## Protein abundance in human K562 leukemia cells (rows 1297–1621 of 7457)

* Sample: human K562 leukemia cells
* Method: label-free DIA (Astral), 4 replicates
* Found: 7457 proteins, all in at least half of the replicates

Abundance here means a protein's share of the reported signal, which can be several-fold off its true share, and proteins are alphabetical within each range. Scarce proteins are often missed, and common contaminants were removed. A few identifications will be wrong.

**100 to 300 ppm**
Apoptotic chromatin condensation inducer in the nucleus (ACIN1); Adenylosuccinate synthetase isozyme 2 (ADSS2); Afadin (AFDN); Aldehyde dehydrogenase X, mitochondrial (ALDH1B1); AP-1 complex subunit mu-1 (AP1M1); Adenine phosphoribosyltransferase (APRT); Arginine and glutamate-rich protein 1 (ARGLU1); Tyrosine-protein kinase BAZ1B (BAZ1B); Caveolae-associated protein 1 (CAVIN1); Core-binding factor subunit beta (CBFB); CD2-associated protein (CD2AP); CD63 antigen (CD63); Cell division cycle 5-like protein (CDC5L); Charged multivesicular body protein 6 (CHMP6); Probable cytosolic iron-sulfur protein assembly protein CIAO1 (CIAO1); Anamorsin (CIAPIN1); Calponin-2 (CNN2); Conserved oligomeric Golgi complex subunit 2 (COG2); Conserved oligomeric Golgi complex subunit 6 (COG6); Coatomer subunit zeta-1 (COPZ1); Cleavage and polyadenylation specificity factor subunit 3 (CPSF3); Casein kinase II subunit alpha 3 (CSNK2A3/CSNK2A1); Cleavage stimulation factor subunit 1 (CSTF1); CYFIP-related Rac1 interactor B (CYRIB).
Small ribosomal subunit protein mS29 (DAP3); Dynactin subunit 1 (DCTN1); Protein DDI1 homolog 2 (DDI2); DNA fragmentation factor subunit alpha (DFFA); DnaJ homolog subfamily C member 2 (DNAJC2); Dynamin-3 (DNM3); Translation initiation factor eIF2B subunit beta (EIF2B2); Eukaryotic translation initiation factor 4 gamma 2 (EIF4G2); ER membrane protein complex subunit 6 (EMC6); Echinoderm microtubule-associated protein-like 4 (EML4); Alpha-endosulfine (ENSA); Band 4.1-like protein 2 (EPB41L2); pre-rRNA 2'-O-ribose RNA methyltransferase FTSJ3 (FTSJ3); Galactose mutarotase (GALM); Glutamate--cysteine ligase catalytic subunit (GCLC); Glutamate--cysteine ligase regulatory subunit (GCLM); Gem-associated protein 5 (GEMIN5); Elongation factor G, mitochondrial (GFM1); Glutamine synthetase (GLUL); Beta-adrenergic receptor kinase 1 (GRK2); Gelsolin (GSN); Glutathione S-transferase kappa 1 (GSTK1); HBS1-like protein (HBS1L); Hsp70-binding protein 1 (HSPBP1).
Protein HTATIP2 (HTATIP2); Isoleucine--tRNA ligase, mitochondrial (IARS2); Cation-independent mannose-6-phosphate receptor (IGF2R); Importin-4 (IPO4); Importin-7 (IPO7); Interferon regulatory factor 3 (IRF3); Isochorismatase domain-containing protein 1 (ISOC1); Lysine-specific histone demethylase 1A (KDM1A); Endoribonuclease LACTB2 (LACTB2); Protein LSM14 homolog A (LSM14A); U6 snRNA-associated Sm-like protein LSm2 (LSM2); U6 snRNA-associated Sm-like protein LSm3 (LSM3); U6 snRNA-associated Sm-like protein LSm7 (LSM7); Leukotriene A-4 hydrolase (LTA4H); Transport and Golgi organization protein 1 homolog (MIA3); Small ribosomal subunit protein mS26 (MRPS26); Large ribosomal subunit protein mL65 (MRPS30); Small ribosomal subunit protein mS35 (MRPS35); Small ribosomal subunit protein uS9m (MRPS9); DNA mismatch repair protein Msh2 (MSH2); Monofunctional C1-tetrahydrofolate synthase, mitochondrial (MTHFD1L); NADH dehydrogenase [ubiquinone] 1 alpha subcomplex subunit 13 (NDUFA13); NADH dehydrogenase [ubiquinone] 1 alpha subcomplex assembly factor 2 (NDUFAF2); NADH dehydrogenase [ubiquinone] 1 alpha subcomplex assembly factor 4 (NDUFAF4).
Protein Niban 1 (NIBAN1); 60S ribosome subunit biogenesis protein NIP7 homolog (NIP7); Nuclear pore complex protein Nup155 (NUP155); Nuclear pore complex protein Nup50 (NUP50); OCIA domain-containing protein 1 (OCIAD1); Dynamin-like GTPase OPA1, mitochondrial (OPA1); Oxysterol-binding protein 1 (OSBP); Protein kinase C and casein kinase substrate in neurons protein 2 (PACSIN2); Peroxisomal membrane protein PEX14 (PEX14); 1-phosphatidylinositol 4,5-bisphosphate phosphodiesterase gamma-1 (PLCG1); Phospholipase D1 (PLD1); DNA-directed RNA polymerase, mitochondrial (POLRMT); Suppressor of SWI4 1 homolog (PPAN); Phostensin (PPP1R18); Polypyrimidine tract-binding protein 3 (PTBP3); Tyrosine-protein phosphatase non-receptor type 11 (PTPN11); Ras-related protein Rab-35 (RAB35); Ras-related protein Rab-6A (RAB6A); Ras-related C3 botulinum toxin substrate 2 (RAC2); Serine/threonine-protein kinase RIO1 (RIOK1); Receptor-interacting serine/threonine-protein kinase 1 (RIPK1); Regulation of nuclear pre-mRNA domain-containing protein 1B (RPRD1B); Ribosomal RNA processing protein 1 homolog A (RRP1); U3 small nucleolar RNA-interacting protein 2 (RRP9).
Signal peptidase complex catalytic subunit SEC11A (SEC11A); Septin-11 (SEPTIN11); Serpin B9 (SERPINB9); Splicing factor 3B subunit 4 (SF3B4); Endophilin-A2 (SH3GL1); S-phase kinase-associated protein 1 (SKP1); SWI/SNF-related matrix-associated actin-dependent regulator of chromatin subfamily B member 1 (SMARCB1); SWI/SNF complex subunit SMARCC2 (SMARCC2); WD40 repeat-containing protein SMU1 (SMU1); Sorting nexin-2 (SNX2); Signal transducer and activator of transcription 3 (STAT3); Serine/threonine-protein kinase 26 (STK26); Syntaxin-binding protein 2 (STXBP2); Protein SGT1 homolog (SUGT1); Transcription elongation factor SPT4 (SUPT4H1); Synapse-associated protein 1 (SYAP1); Tubulin-folding cofactor B (TBCB); Transducin beta-like protein 2 (TBL2); Transducin beta-like protein 3 (TBL3); Thymocyte nuclear protein 1 (THYN1); Nucleolysin TIAR (TIAL1); Tropomodulin-3 (TMOD3); Lamina-associated polypeptide 2, isoform alpha (TMPO); Multifunctional methyltransferase subunit TRM112-like protein (TRMT112).
Tubulin--tyrosine ligase-like protein 12 (TTLL12); Thioredoxin domain-containing protein 17 (TXNDC17); Nucleolar transcription factor 1 (UBTF); Ubiquitin-fold modifier 1 (UFM1); Basic helix-loop-helix domain-containing protein USF3 (USF3); U3 small nucleolar RNA-associated protein 18 homolog (UTP18); Vacuolar protein-sorting-associated protein 25 (VPS25); WD repeat-containing protein 11 (WDR11); Ribosome biogenesis protein WDR12 (WDR12); Y-box-binding protein 3 (YBX3); Synaptobrevin homolog YKT6 (YKT6); Zinc finger Ran-binding domain-containing protein 2 (ZRANB2).

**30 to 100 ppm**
Acetyl-CoA carboxylase 1 (ACACA); Acylglycerol kinase, mitochondrial (AGK); Alkyldihydroxyacetonephosphate synthase, peroxisomal (AGPS); AP-1 complex subunit gamma-1 (AP1G1); AP-2 complex subunit sigma (AP2S1); ADP-ribosylation factor GTPase-activating protein 1 (ARFGAP1); Rho GTPase-activating protein 1 (ARHGAP1); Actin-related protein 2/3 complex subunit 3 (ARPC3); Atlastin-3 (ATL3); BRCA2 and CDKN1A-interacting protein (BCCIP); Protein bicaudal D homolog 2 (BICD2).
RecQ-like DNA helicase BLM (BLM); Ribosome biogenesis protein BMS1 homolog (BMS1); Lys-63-specific deubiquitinase BRCC36 (BRCC3); Bystin (BYSL); Cyclin-K (CCNK); CD59 glycoprotein (CD59); Cilia- and flagella-associated protein 36 (CFAP36); Bifunctional coenzyme A synthase (COASY); Coatomer subunit gamma-2 (COPG2); COP9 signalosome complex subunit 2 (COPS2); COP9 signalosome complex subunit 5 (COPS5).
Cytochrome c oxidase assembly protein COX20, mitochondrial (COX20); Cytochrome c oxidase subunit 5B, mitochondrial (COX5B); Copine-1 (CPNE1); Oxygen-dependent coproporphyrinogen-III oxidase, mitochondrial (CPOX); Cleavage and polyadenylation specificity factor subunit 7 (CPSF7); Cytokine receptor-like factor 3 (CRLF3); Cathepsin Z (CTSZ); Spliceosome-associated protein CWC15 homolog (CWC15); CWF19-like protein 1 (CWF19L1); Aspartate--tRNA ligase, mitochondrial (DARS2); DDRGK domain-containing protein 1 (DDRGK1).
Probable ATP-dependent RNA helicase DDX23 (DDX23); ATP-dependent RNA helicase DDX42 (DDX42); Proteasome adapter and scaffold protein ECM29 (ECPAS); Eukaryotic translation initiation factor 1 (EIF1/EIF1B); Translation initiation factor eIF2B subunit gamma (EIF2B3); Translation initiation factor eIF2B subunit epsilon (EIF2B5); Eukaryotic translation initiation factor 3 subunit M (EIF3M); ERI1 exoribonuclease 3 (ERI3); Exosome complex component CSL4 (EXOSC1); Exosome complex component RRP4 (EXOSC2); Exosome complex component RRP43 (EXOSC8).
Exosome complex component RRP45 (EXOSC9); Fatty acid-binding protein 5 (FABP5); Fanconi anemia group I protein (FANCI); Ferrochelatase, mitochondrial (FECH); Pre-mRNA 3'-end-processing factor FIP1 (FIP1L1); Forkhead box protein K1 (FOXK1); Far upstream element-binding protein 3 (FUBP3); Rab GDP dissociation inhibitor alpha (GDI1); ATPase GET3 (GET3); Gamma-glutamyl hydrolase (GGH); Guanine nucleotide-binding protein G(i) subunit alpha-3 (GNAI3).
Guanine nucleotide-binding protein G(I)/G(S)/G(T) subunit beta-2 (GNB2); Guanine nucleotide-binding protein-like 3 (GNL3); Glucosamine-6-phosphate deaminase 1 (GNPDA1); General transcription factor II-I (GTF2I); Histone H1.4 (H1-4); Heme-binding protein 2 (HEBP2); 3-hydroxyisobutyryl-CoA hydrolase, mitochondrial (HIBCH); Hypermethylated in cancer 2 protein (HIC2); Hexokinase-2 (HK2); High mobility group nucleosome-binding domain-containing protein 5 (HMGN5); Heterogeneous nuclear ribonucleoprotein H2 (HNRNPH2).
Heterogeneous nuclear ribonucleoprotein L-like (HNRNPLL); Estradiol 17-beta-dehydrogenase 11 (HSD17B11); E3 ubiquitin-protein ligase HUWE1 (HUWE1); Insulin-like growth factor 2 mRNA-binding protein 2 (IGF2BP2); Inosine-5'-monophosphate dehydrogenase 1 (IMPDH1); Importin-11 (IPO11); Jupiter microtubule associated homolog 2 (JPT2); Kinesin-like protein KIF2A (KIF2A); Complex III assembly factor LYRM7 (LYRM7); Cation-dependent mannose-6-phosphate receptor (M6PR); Dolichyl-diphosphooligosaccharide--protein glycosyltransferase subunit MAGT1 (MAGT1).
Myristoylated alanine-rich C-kinase substrate (MARCKS); Methyl-CpG-binding domain protein 3 (MBD3); Melanoma inhibitory activity protein 2 (MIA2); Helicase MOV-10 (MOV10); 3-mercaptopyruvate sulfurtransferase (MPST); Large ribosomal subunit protein bL12m (MRPL12); Large ribosomal subunit protein uL15m (MRPL15); Large ribosomal subunit protein bL27m (MRPL27); Small ribosomal subunit protein bS16m (MRPS16); Large ribosomal subunit protein mL66 (MRPS18A); Small ribosomal subunit protein mS31 (MRPS31).
Small ribosomal subunit protein bS6m (MRPS6); Small ribosomal subunit protein uS7m (MRPS7); Myotubularin-related protein 11 (MTMR11); Myotrophin (MTPN); Metaxin-1 (MTX1); Alpha-soluble NSF attachment protein (NAPA); NAD(P)H-hydrate epimerase (NAXE); Condensin complex subunit 2 (NCAPH); BOS complex subunit NCLN (NCLN); NADH dehydrogenase [ubiquinone] 1 alpha subcomplex subunit 10, mitochondrial (NDUFA10); NADH dehydrogenase [ubiquinone] 1 alpha subcomplex subunit 7 (NDUFA7).
NADH dehydrogenase [ubiquinone] 1 beta subcomplex subunit 11, mitochondrial (NDUFB11); NADH dehydrogenase [ubiquinone] 1 beta subcomplex subunit 4 (NDUFB4); NADH dehydrogenase [ubiquinone] 1 beta subcomplex subunit 5, mitochondrial (NDUFB5); NADH dehydrogenase [ubiquinone] 1 beta subcomplex subunit 9 (NDUFB9); Peptide-N(4)-(N-acetyl-beta-glucosaminyl)asparagine amidase (NGLY1); Protein NipSnap homolog 2 (NIPSNAP2); 60S ribosomal export protein NMD3 (NMD3); RNA-binding protein NOB1 (NOB1); Nucleolar complex protein 4 homolog (NOC4L); Nuclear protein localization protein 4 homolog (NPLOC4); Diphosphoinositol polyphosphate phosphohydrolase 1 (NUDT3).
Nuclear pore complex protein Nup133 (NUP133); Nuclear pore complex protein Nup205 (NUP205); ADP-ribose glycohydrolase OARD1 (OARD1); 2-oxoglutarate and iron-dependent oxygenase domain-containing protein 2 (OGFOD2); Deubiquitinase OTUD6B (OTUD6B); Mitochondrial inner membrane protein OXA1L (OXA1L); Succinyl-CoA:3-ketoacid coenzyme A transferase 1, mitochondrial (OXCT1); Proteasomal ATPase-associated factor 1 (PAAF1); Ethanolamine-phosphate cytidylyltransferase (PCYT2); 6-phosphogluconolactonase (PGLS); Phosphatidylinositol-binding clathrin assembly protein (PICALM).
Phosphatidylinositol transfer protein alpha isoform (PITPNA); RNA-binding protein PNO1 (PNO1); Polymerase delta-interacting protein 2 (POLDIP2); DNA polymerase epsilon subunit 3 (POLE3); DNA-directed RNA polymerases I and III subunit RPAC1 (POLR1C); DNA-directed RNA polymerase II subunit RPB2 (POLR2B); DNA-directed RNA polymerases I, II, and III subunit RPABC1 (POLR2E); Protoporphyrinogen oxidase (PPOX); Serine/threonine-protein phosphatase 6 catalytic subunit (PPP6C); cAMP-dependent protein kinase type II-alpha regulatory subunit (PRKAR2A); U4/U6 small nuclear ribonucleoprotein Prp31 (PRPF31).
26S proteasome non-ATPase regulatory subunit 9 (PSMD9); Small ribosomal subunit protein mS39 (PTCD3); Prostaglandin E synthase 2 (PTGES2); Ras-related protein Rab-1B (RAB1B/RAB1C); Ribonucleoprotein PTB-binding 1 (RAVER1); E3 ubiquitin-protein ligase RBBP6 (RBBP6); RNA-binding protein 12 (RBM12); Replication factor C subunit 3 (RFC3); Aminopeptidase B (RNPEP); Rho-associated protein kinase 1 (ROCK1); Reactive oxygen species modulator 1 (ROMO1).
RNA transcription, translation and transport factor protein (RTRAF); Protein S100-A11 (S100A11); Protein S100-A13 (S100A13); Scaffold attachment factor B2 (SAFB2); U4/U6.U5 tri-snRNP-associated protein 1 (SART1); Endophilin-B2 (SH3GLB2); Mitochondrial dicarboxylate carrier (SLC25A10); ADP/ATP translocase 1 (SLC25A4); SAFB-like transcription modulator (SLTM); SWI/SNF-related matrix-associated actin-dependent regulator of chromatin subfamily E member 1 (SMARCE1); SNW domain-containing protein 1 (SNW1).
Sorting nexin-6 (SNX6); Spectrin beta chain, non-erythrocytic 1 (SPTBN1); Cohesin subunit SA-2 (STAG2); Striatin-3 (STRN3); E3 ubiquitin-protein ligase CHIP (STUB1); Syntaxin-3 (STX3); Succinate--CoA ligase [GDP-forming] subunit beta, mitochondrial (SUCLG2); Transcription elongation factor SPT5 (SUPT5H); TBC1 domain family member 15 (TBC1D15); Probable tRNA(His) guanylyltransferase (THG1L); THO complex subunit 2 (THOC2).
THO complex subunit 3 (THOC3); Thimet oligopeptidase (THOP1); tRNA (guanine(6)-N(2))-methyltransferase THUMP3 (THUMPD3); Translation machinery-associated protein 7 (TMA7); Calcium load-activated calcium channel (TMCO1); Transmembrane emp24 domain-containing protein 9 (TMED9); Transmembrane protein 214 (TMEM214); Transmembrane protein 43 (TMEM43); Thiopurine S-methyltransferase (TPMT); Targeting protein for Xklp2 (TPX2); tRNA (uracil-5-)-methyltransferase homolog A (TRMT2A).
Tubulin beta-2A chain (TUBB2A/TUBB2B); Thioredoxin domain-containing protein 12 (TXNDC12); NEDD8-activating enzyme E1 catalytic subunit (UBA3); Ubiquilin-1 (UBQLN1); E3 UFM1-protein ligase 1 (UFL1); Ubiquitin carboxyl-terminal hydrolase 10 (USP10); Ubiquitin carboxyl-terminal hydrolase 39 (USP39); Vesicle-associated membrane protein 7 (VAMP7); Vacuolar protein sorting-associated protein 16 homolog (VPS16); Vacuolar protein sorting-associated protein 26A (VPS26A); WD repeat-containing protein 18 (WDR18).
5'-3' exoribonuclease 2 (XRN2); YTH domain-containing protein 1 (YTHDC1); Zinc finger CCCH-type antiviral protein 1 (ZC3HAV1); Zinc finger RNA-binding protein (ZFR); Cytoplasmic 60S subunit biogenesis factor ZNF622 (ZNF622); Zyxin (ZYX).